Title: PGRMC1 – Membrane-associated progesterone receptor component 1, Homo sapiens (entries 1 to 296 of 1187)

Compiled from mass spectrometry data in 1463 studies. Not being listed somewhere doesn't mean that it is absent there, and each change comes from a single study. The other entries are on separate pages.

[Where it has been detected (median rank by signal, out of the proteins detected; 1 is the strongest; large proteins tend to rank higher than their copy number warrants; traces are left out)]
  iPSC-derived dopaminergic neurons [rank 47 of 8800 (1 study)]
  telencephalic organoids [rank 43 of 5900 (1 study)]
  bile duct [rank 46 of 4600 (1 study)]
  OV231 cells [rank 77 of 7200 (1 study)]
  granulosa cells [rank 60 of 4000 (4 studies, 29 to 92)]
  iPSC-derived midbrain dopaminergic neurons [rank 110 of 6800 (2 studies, 100 to 110)]
  pheochromocytoma cells [rank 80 of 3600 (1 study)]
  PEO1 cells [rank 120 of 6300 (1 study)]
  neural stem cells [rank 150 of 8400 (2 studies, 130 to 160)]
  neurons [rank 130 of 5800 (1 study)]
  double-positive cells [rank 130 of 5800 (1 study)]
  CaOV3 cells [rank 120 of 5000 (1 study)]
  intestinal organoid monolayers (Homo sapiens with microbial community) [rank 140 of 6300 (1 study)]
  NCI-H660 cells [rank 170 of 9500 (1 study)]
  primary hepatocytes [rank 140 of 4900 (3 studies, 88 to 310)]
  induced hepatocytes [rank 160 of 5900 (1 study)]
  skin tumor [rank 170 of 6500 (1 study)]
  HEK293 Flp-In cells [rank 200 of 8400 (1 study)]
  medulloblastoma tumor [rank 210 of 8300 (1 study)]
  temporal artery [rank 150 of 4200 (1 study)]
  VL-17A cells [rank 210 of 6100 (1 study)]
  cerebral organoids [rank 200 of 5400 (9 studies, middle half 170 to 400)]
  occipital artery [rank 180 of 4200 (1 study)]
  iPSC-derived cardiomyocyte differentiation culture [rank 200 of 4400 (1 study)]
  stem cell-derived islets [rank 200 of 4700 (1 study)]
  CHLA-266 cells [rank 160 of 2700 (1 study)]
  diffuse intrinsic pontine glioma cells [rank 160 of 2600 (1 study)]
  kidney organoids [rank 190 of 3800 (2 studies, 180 to 200)]
  hepatocyte spheroids [rank 180 of 3200 (3 studies, 150 to 280)]
  lung airway cells [rank 120 of 1500 (1 study)]
  aortic smooth muscle cells [rank 230 of 5300 (1 study)]
  KYSE-270 cells [rank 320 of 8300 (1 study)]
  skeletal muscle organoids [rank 110 of 920 (1 study)]
  H441 cells [rank 320 of 7600 (3 studies, 270 to 620)]
  patient-derived tumoroids [rank 310 of 6600 (1 study)]
  hepatocytes [rank 230 of 3500 (7 studies, 140 to 420)]
  NIH:OVCAR-3 cells [rank 280 of 4900 (1 study)]
  dentate gyrus [rank 290 of 4900 (1 study)]
  pluripotent stem cell-derived neurons [rank 260 of 4100 (1 study)]
  neural progenitor cells [rank 340 of 6500 (4 studies, 67 to 520)]
  HEK293A cells [rank 280 of 4400 (1 study)]
  T-REx-293 cells [rank 360 of 7100 (2 studies, 320 to 400)]
  adrenal gland [rank 350 of 6300 (3 studies, 250 to 360)]
  NT2-D1 cells [rank 300 of 4800 (1 study)]
  temporal cortex [rank 310 of 4800 (2 studies, 250 to 360)]
  Huh7 xenograft tumor (Homo sapiens with Mus musculus) [rank 300 of 4400 (1 study)]
  gingival fibroblasts (Homo sapiens with Human alphaherpesvirus 1) [rank 330 of 5200 (1 study)]
  liver metastasis [rank 390 of 7000 (1 study)]
  prostate cancer cells [rank 390 of 7100 (3 studies, 210 to 420)]
  dermal fibroblasts [rank 340 of 5300 (10 studies, middle half 240 to 670)]
  glioma stem cells [rank 410 of 7000 (3 studies, 370 to 660)]
  kidney tubules [rank 340 of 5000 (1 study)]
  iPSC-derived cardiac cells [rank 410 of 6800 (1 study)]
  Tig120 fibroblasts [rank 290 of 3500 (1 study)]
  colorectal adenoma [rank 360 of 5200 (2 studies, 320 to 400)]
  cortical organoids [rank 350 of 4800 (5 studies, 120 to 1200)]
  testicular peritubular cells [rank 250 of 2600 (2 studies, 200 to 310)]
  NCI-H23 cells [rank 390 of 6100 (2 studies, 200 to 570)]
  SK-BR-3 cells [rank 380 of 5600 (3 studies, 210 to 680)]
  small airway [rank 260 of 2600 (1 study)]
  OPM-2 cells [rank 460 of 8100 (1 study)]
  liver [rank 350 of 4700 (21 studies, middle half 130 to 410)]
  rectal cancer [rank 320 of 4000 (1 study)]
  brainstem organoids [rank 280 of 3000 (1 study)]
  teratoma [rank 300 of 3400 (1 study)]
  LX-2 cells [rank 450 of 7300 (2 studies, 360 to 530)]
  MDA-MB-415 cells [rank 340 of 4000 (1 study)]
  skin fibroblasts [rank 330 of 3800 (9 studies, middle half 300 to 490)]
  HSC-6 cells [rank 310 of 3200 (1 study)]
  ovary [rank 320 of 3600 (2 studies, 120 to 530)]
  meninges [rank 280 of 2800 (2 studies, 180 to 390)]
  LPS141 cells [rank 440 of 6600 (1 study)]
  Calu-3 cells [rank 470 of 7400 (2 studies, 430 to 510)]
  striatum [rank 160 of 840 (1 study)]
  induced neurons [rank 420 of 5900 (5 studies, 310 to 2000)]
  hepatic progenitor cells [rank 320 of 3400 (1 study)]
  perirhinal cortex [rank 390 of 4900 (1 study)]
  subplate [rank 160 of 830 (1 study)]
  colon goblet cells [rank 460 of 6800 (1 study)]
  amnion [rank 260 of 2100 (1 study)]
  melanoma tumor [rank 290 of 2700 (1 study)]
  medulloblastoma [rank 500 of 7700 (2 studies, 200 to 790)]
  HEK293T cells [rank 390 of 4700 (48 studies, middle half 280 to 800)]
  meningioma [rank 190 of 1100 (3 studies, 120 to 220)]
  pluripotent stem cells [rank 430 of 5600 (1 study)]
  HFF-1 cells [rank 390 of 4700 (4 studies, 370 to 410)]
  HEK293 cells [rank 440 of 5700 (50 studies, middle half 290 to 720)]
  hESC-derived organoids [rank 490 of 7200 (1 study)]
  IGROV1 cells [rank 420 of 5200 (1 study)]
  iPSC-derived skeletal muscle cells [rank 200 of 1200 (1 study)]
  cortical neurons [rank 270 of 2200 (1 study)]
  HCT-15 cells [rank 450 of 5900 (2 studies, 70 to 820)]
  hTERT-BJ-5ta fibroblasts [rank 280 of 2300 (1 study)]
  breast tumor [rank 340 of 3200 (9 studies, middle half 280 to 430)]
  iPSC-derived midbrain progenitor cells [rank 480 of 6700 (1 study)]
  HepAD38 cells [rank 400 of 4400 (1 study)]
  induced pluripotent stem cells [rank 500 of 7000 (20 studies, middle half 300 to 680)]
  cerebellar cortex [rank 170 of 790 (1 study)]
  ABC-1 cells [rank 350 of 3300 (1 study)]
  jejunal mucosa [rank 480 of 6400 (1 study)]
  decidua [rank 260 of 1900 (1 study)]
  lentoid bodies [rank 580 of 8700 (1 study)]
  HEK293T cells (Homo sapiens with Human immunodeficiency virus 2) [rank 180 of 820 (1 study)]
  thyroid gland [rank 390 of 4000 (3 studies, 220 to 1000)]
  OVCAR-3 cells [rank 530 of 7300 (3 studies, 140 to 550)]
  ERα-CALUX cells [rank 430 of 4700 (1 study)]
  U2OS cells [rank 440 of 4800 (20 studies, middle half 330 to 1100)]
  NT2 cells [rank 500 of 6100 (2 studies, 240 to 750)]
  hepatocyte-like cells [rank 360 of 3300 (1 study)]
  MDA-MB-468 cells [rank 480 of 5600 (5 studies, 320 to 740)]
  WM239A cells [rank 540 of 7200 (1 study)]
  HAP1 cells [rank 540 of 7000 (12 studies, middle half 320 to 830)]
  HGEK-16 gingival keratinocytes (Homo sapiens with Aggregatibacter aphrophilus) [rank 370 of 3300 (1 study)]
  CuFi-5 cells [rank 390 of 3700 (1 study)]
  iPSC-derived podocytes [rank 380 of 3400 (1 study)]
  iPS cells [rank 380 of 3400 (5 studies, 310 to 490)]
  medial ganglionic eminence [rank 180 of 760 (1 study)]
  EBC-1 cells [rank 460 of 5000 (2 studies, 400 to 520)]
  HFF-1 cells (Homo sapiens with Human betaherpesvirus 5) [rank 470 of 5100 (1 study)]
  OVSAHO cells [rank 460 of 5000 (1 study)]
  MKN45 cells [rank 330 of 2400 (1 study)]
  substantia nigra [rank 380 of 3200 (4 studies, 210 to 600)]
  Merkel cell carcinoma xenograft tumor (Homo sapiens with Mus musculus) [rank 690 of 11000 (1 study)]
  articular chondrocytes [rank 570 of 7200 (1 study)]
  adipose-derived stem cells [rank 370 of 3100 (1 study)]
  urinary bladder [rank 370 of 3100 (2 studies, 360 to 380)]
  MNT-1 cells [rank 510 of 5800 (2 studies, 480 to 540)]
  SF188 cells [rank 350 of 2800 (1 study)]
  RD cells [rank 590 of 7700 (2 studies, 540 to 650)]
  brain [rank 460 of 4700 (5 studies, 350 to 950)]
  pancreatic neuroendocrine neoplasm [rank 570 of 7000 (1 study)]
  nasal epithelium ALI culture (Homo sapiens with Severe acute respiratory syndrome coronavirus 2) [rank 450 of 4300 (1 study)]
  SK-N-BE(2)-C cells [rank 470 of 4700 (1 study)]
  OMM2.3 cells [rank 390 of 3300 (1 study)]
  HK-2 cells [rank 460 of 4600 (2 studies, 350 to 580)]
  SK-N-BE(2) cells [rank 560 of 6600 (2 studies, 540 to 580)]
  KURAMOCHI cells [rank 490 of 5100 (1 study)]
  JHOC-5 cells [rank 570 of 6900 (2 studies, 470 to 680)]
  HFF-1 cells (Homo sapiens with Monkeypox virus) [rank 380 of 3000 (1 study)]
  RCC4 cells [rank 550 of 6300 (1 study)]
  neuroepithelial stem cells [rank 400 of 3200 (1 study)]
  trigeminal ganglion [rank 330 of 2300 (1 study)]
  synovial fibroblasts [rank 330 of 2200 (3 studies, 170 to 560)]
  iris [rank 370 of 2800 (1 study)]
  jejunal enterocytes [rank 560 of 6200 (1 study)]
  cerebellar white matter [rank 210 of 890 (1 study)]
  LN-18 cells [rank 340 of 2300 (1 study)]
  BeWo b30 cells [rank 460 of 4000 (1 study)]
  lung adenocarcinoma cells [rank 540 of 5600 (3 studies, 230 to 660)]
  Flp-In 293 cells [rank 630 of 7700 (1 study)]
  U-87 MG cells [rank 520 of 5200 (4 studies, 230 to 580)]
  SQ20B cells [rank 420 of 3200 (1 study)]
  HEK293T cells (Homo sapiens with Human immunodeficiency virus 1) [rank 210 of 800 (1 study)]
  iPSC-derived neural cells [rank 670 of 8300 (1 study)]
  SCC61 cells [rank 420 of 3300 (1 study)]
  CD4+ CAR-T cells [rank 530 of 5100 (1 study)]
  Calu-3 cells (Homo sapiens with Severe acute respiratory syndrome coronavirus 2) [rank 640 of 7400 (4 studies, 460 to 1700)]
  nasal epithelium ALI culture [rank 490 of 4300 (1 study)]
  spinal cord [rank 210 of 820 (1 study)]
  22Rv1 cells [rank 530 of 5100 (9 studies, middle half 340 to 790)]
  jejunal enteroids [rank 610 of 6700 (1 study)]
  embryonic stem cells [rank 630 of 7100 (6 studies, 95 to 2100)]
  BE(2)-C cells [rank 550 of 5400 (2 studies, 330 to 780)]
  DKFZ-BT66 cells [rank 570 of 5700 (1 study)]
  BT-20 cells [rank 580 of 6000 (2 studies, 140 to 1000)]
  intestine [rank 370 of 2400 (2 studies, 330 to 400)]
  honeycomb cyst airway [rank 450 of 3500 (1 study)]
  lateral ganglionic eminence [rank 210 of 770 (1 study)]
  olfactory neuroepithelial cells [rank 410 of 2900 (1 study)]
  subcutaneous adipose tissue [rank 420 of 3100 (4 studies, 370 to 2100)]
  liver spheroids [rank 460 of 3700 (2 studies, 230 to 690)]
  Huh7 cells (Homo sapiens with SARS coronavirus) [rank 610 of 6500 (1 study)]
  IMR-90 cells [rank 660 of 7500 (1 study)]
  cardiac microtissue [rank 440 of 3300 (1 study)]
  ovarian tumor [rank 660 of 7300 (3 studies, 300 to 760)]
  hippocampal graft (Homo sapiens with Mus musculus) [rank 670 of 7600 (1 study)]
  thrombus [rank 370 of 2300 (1 study)]
  pancreatic β-like cell spheroids [rank 380 of 2400 (1 study)]
  A549-ACE2 cells (Homo sapiens with Severe acute respiratory syndrome-related coronavirus) [rank 590 of 5700 (1 study)]
  intestinal epithelial cell monolayers [rank 580 of 5500 (1 study)]
  cerebral cortex [rank 530 of 4600 (6 studies, 220 to 710)]
  valve interstitial cells [rank 680 of 7600 (1 study)]
  iPSC-derived astrocytes (Homo sapiens with JC polyomavirus) [rank 680 of 7600 (1 study)]
  endometrium [rank 490 of 4000 (1 study)]
  glioblastoma [rank 460 of 3400 (8 studies, middle half 390 to 880)]
  platelets [rank 440 of 3100 (7 studies, 280 to 1500)]
  high-grade glioma [rank 470 of 3500 (2 studies, 270 to 660)]
  HGEK-16 gingival keratinocytes [rank 440 of 3100 (1 study)]
  endothelial colony forming cells [rank 730 of 8300 (1 study)]
  hippocampus [rank 520 of 4100 (4 studies, 380 to 850)]
  pancreatic ductal adenocarcinoma xenograft (Homo sapiens with Mus musculus) [rank 430 of 2800 (1 study)]
  entorhinal cortex [rank 560 of 4800 (1 study)]
  HPNE cells [rank 570 of 4900 (1 study)]
  pericytes (Homo sapiens with Severe acute respiratory syndrome coronavirus 2) [rank 660 of 6500 (1 study)]
  duodenum [rank 300 of 1300 (2 studies, 270 to 320)]
  HGEK-16 gingival keratinocytes (Homo sapiens with Aggregatibacter actinomycetemcomitans) [rank 470 of 3300 (1 study)]
  neural stem cell spheroids [rank 420 of 2600 (1 study)]
  H460 cells [rank 560 of 4800 (2 studies, 310 to 820)]
  A549 cells (Homo sapiens with Influenza A virus) [rank 690 of 7100 (4 studies, 450 to 1100)]
  pericytes (Homo sapiens with Human immunodeficiency virus 1 with Severe acute respiratory syndrome coronavirus 2) [rank 660 of 6500 (1 study)]
  dermis [rank 390 of 2300 (3 studies, 66 to 410)]
  OV81.2 cells [rank 700 of 7200 (1 study)]
  PC-3 cells [rank 630 of 5800 (10 studies, middle half 410 to 980)]
  liver endothelial cells [rank 760 of 8400 (1 study)]
  MDA-MB-436 cells [rank 340 of 1600 (1 study)]
  HGEK-16 gingival keratinocytes (Homo sapiens with Aggregatibacter aphrophilus with Aggregatibacter actinomycetemcomitans) [rank 480 of 3300 (1 study)]
  pancreatic cancer cells [rank 670 of 6300 (3 studies, 260 to 980)]
  A549-ACE2 cells [rank 640 of 5700 (3 studies, 600 to 3000)]
  RH36 cells [rank 550 of 4300 (1 study)]
  A549-ACE2 cells (Homo sapiens with Severe acute respiratory syndrome coronavirus 2) [rank 640 of 5700 (3 studies, 610 to 3100)]
  kidney [rank 460 of 3000 (9 studies, middle half 350 to 850)]
  pancreatic duct-like organoids [rank 610 of 5200 (2 studies, 310 to 920)]
  cancer-associated fibroblasts [rank 700 of 6700 (2 studies, 600 to 800)]
  HD-MB03 cells [rank 560 of 4300 (2 studies, 480 to 640)]
  HEK293T cells (Homo sapiens with Severe acute respiratory syndrome coronavirus 2) [rank 620 of 5200 (1 study)]
  dorsal subventricular zone [rank 240 of 770 (1 study)]
  adrenal medulla [rank 420 of 2400 (1 study)]
  Mast97 cells [rank 800 of 8700 (1 study)]
  OE19 cells [rank 490 of 3200 (1 study)]
  iPSC-derived neural stem cells (Homo sapiens with Zika virus) [rank 340 of 1500 (1 study)]
  A549 cells (Homo sapiens with Influenza B virus) [rank 630 of 5300 (1 study)]
  olfactory mucosa [rank 500 of 3300 (1 study)]
  transplanted colon organoids [rank 600 of 4700 (1 study)]
  Huh7 cells (Homo sapiens with MERS coronavirus) [rank 720 of 6900 (1 study)]
  AGS cells [rank 640 of 5300 (3 studies, 600 to 870)]
  iPSC-derived retinal pigment epithelium [rank 760 of 7600 (1 study)]
  glomeruli [rank 540 of 3800 (2 studies, 370 to 720)]
  A549 cells [rank 690 of 6200 (31 studies, middle half 400 to 1100)]
  epithelium overlying fibroblastic foci [rank 440 of 2500 (1 study)]
  ChiPS4 cells [rank 550 of 3900 (1 study)]
  KGN cells [rank 570 of 4100 (3 studies, 440 to 770)]
  iPSC-derived neural stem cells [rank 340 of 1500 (1 study)]
  femoral artery [rank 540 of 3600 (1 study)]
  white matter [rank 460 of 2600 (5 studies, 390 to 1800)]
  IMR-32 cells [rank 500 of 3200 (1 study)]
  glioblastoma stem cells [rank 490 of 2900 (2 studies, 270 to 700)]
  mobilized peripheral blood CD34+ cells [rank 820 of 8300 (1 study)]
  oral squamous cell carcinoma [rank 610 of 4600 (1 study)]
  fibroblasts [rank 690 of 5700 (6 studies, 250 to 3400)]
  colon submucosa/wall [rank 500 of 3000 (1 study)]
  infrarenal aorta [rank 440 of 2300 (1 study)]
  AC16 cells [rank 730 of 6500 (2 studies, 640 to 830)]
  Purkinje cells [rank 530 of 3400 (1 study)]
  CD4+ T cells [rank 800 of 7700 (2 studies, 370 to 1200)]
  Huh7 cells (Homo sapiens with Dengue virus) [rank 390 of 1800 (1 study)]
  A431 cells [rank 720 of 6200 (4 studies, 470 to 1600)]
  bone marrow mesenchymal progenitor cells [rank 550 of 3500 (1 study)]
  KCNR cells [rank 870 of 8700 (1 study)]
  PeTa cells [rank 560 of 3700 (1 study)]
  skull [rank 610 of 4200 (2 studies, 460 to 750)]
  SK-N-BE(2) cells (Homo sapiens with Human alphaherpesvirus 3) [rank 700 of 5600 (1 study)]
  H1299 cells [rank 800 of 7300 (3 studies, 620 to 1300)]
  anterior lens capsule [rank 690 of 5500 (1 study)]
  293T cells [rank 690 of 5400 (2 studies, 400 to 980)]
  HepG2 cells [rank 720 of 5800 (21 studies, middle half 480 to 1200)]
  NCH82 cells [rank 480 of 2600 (1 study)]
  cardiac endothelial cells [rank 870 of 8400 (1 study)]
  SCC-25 cells [rank 540 of 3300 (1 study)]
  Panc-1 cells [rank 800 of 7200 (4 studies, 340 to 1100)]
  parietal cortex [rank 580 of 3700 (1 study)]
  keratinocytes [rank 610 of 4100 (6 studies, 250 to 1600)]
  proximal tubular epithelial cells [rank 760 of 6400 (1 study)]
  HSMM-C3 cells [rank 620 of 4100 (1 study)]
  SU-DIPGXIII cells [rank 490 of 2600 (1 study)]
  bone marrow mesenchymal stem cells [rank 610 of 4000 (3 studies, 460 to 3700)]
  bone marrow mesenchymal stromal cells [rank 670 of 4800 (2 studies, 400 to 940)]
  iPSC-derived neuronal cells [rank 840 of 7600 (1 study)]
  RMG-1 cells [rank 490 of 2500 (1 study)]
  SUM159PT cells [rank 720 of 5500 (5 studies, 360 to 1700)]
  limbal epithelial stem cells [rank 630 of 4100 (1 study)]
  iPSC-derived neural stem cells (Homo sapiens with Dengue virus) [rank 380 of 1500 (1 study)]
  retina [rank 630 of 4100 (2 studies, 250 to 1000)]
  colorectal cancer organoids [rank 780 of 6200 (3 studies, 640 to 1100)]
  C3A cells [rank 580 of 3400 (1 study)]
  brain endothelial cells [rank 910 of 8500 (1 study)]
  aortic valve [rank 620 of 3800 (1 study)]
  kidney endothelial cells [rank 920 of 8500 (1 study)]
  blood outgrowth endothelial cells [rank 910 of 8300 (1 study)]
  MCF7 cells [rank 660 of 4200 (33 studies, middle half 440 to 940)]
  visceral adipose tissue [rank 480 of 2300 (3 studies, 330 to 490)]
  Huh7 cells (Homo sapiens with Poliovirus) [rank 430 of 1800 (1 study)]
  lung endothelial cells [rank 930 of 8500 (1 study)]
  BJ fibroblasts [rank 500 of 2500 (1 study)]
  Huh7 cells [rank 820 of 6500 (14 studies, middle half 510 to 940)]
  head and neck squamous cell carcinoma tumor [rank 970 of 9200 (1 study)]
  brown adipocytes [rank 570 of 3100 (1 study)]
  prostate [rank 520 of 2500 (3 studies, 100 to 670)]
  glioblastoma tumor [rank 580 of 3100 (1 study)]
  lung alveoli [rank 430 of 1700 (1 study)]
  hepatic stellate cells [rank 830 of 6400 (1 study)]
  pancreatic tumor epithelium [rank 580 of 3200 (1 study)]
  CA1 region of hippocampus [rank 760 of 5300 (1 study)]
  MIA PaCa-2 cells [rank 740 of 5100 (9 studies, middle half 680 to 1000)]
  ES-2 cells [rank 720 of 4800 (1 study)]
  epidermis [rank 500 of 2300 (3 studies, 190 to 820)]
  melanoma [rank 900 of 7300 (3 studies, 400 to 1900)]